I79_014194 – Glyoxalase domain-containing protein 4 in Cricetulus griseus [G3HTG9]

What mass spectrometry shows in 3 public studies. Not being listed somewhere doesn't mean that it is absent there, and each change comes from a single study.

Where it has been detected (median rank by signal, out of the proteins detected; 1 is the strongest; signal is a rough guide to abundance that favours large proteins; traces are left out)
• CHO cells  no. 520 of 1100 (1 study)
• V79 cells  no. 1300 of 2200 (1 study)

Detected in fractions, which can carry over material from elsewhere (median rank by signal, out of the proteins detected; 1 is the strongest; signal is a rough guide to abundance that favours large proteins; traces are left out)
• CHO cells, subcellular fractions pooled  no. 1100 of 4600 (1 study)